# CHLRE_16g694208v5 (PHD-type domain-containing protein) in Chlamydomonas reinhardtii

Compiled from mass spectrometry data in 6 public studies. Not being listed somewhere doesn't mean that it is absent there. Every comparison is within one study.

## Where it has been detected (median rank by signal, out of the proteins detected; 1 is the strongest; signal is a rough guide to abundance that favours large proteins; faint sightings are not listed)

cultured cells — rank 2500 of 6200 (4 studies, 1400 to 3500)

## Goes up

very low CO2 (24 h) vs high CO2, in wild type — Chlamydomonas reinhardtii CC-4349 cells grown photoautotrophically — 1.7-fold (n=6)

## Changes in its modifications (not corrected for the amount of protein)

S2510 phosphorylation (CHLRE_16g694208v5): PetD ΔN vs wild type — Chlamydomonas reinhardtii cells — quantified only in PetD ΔN (n=4)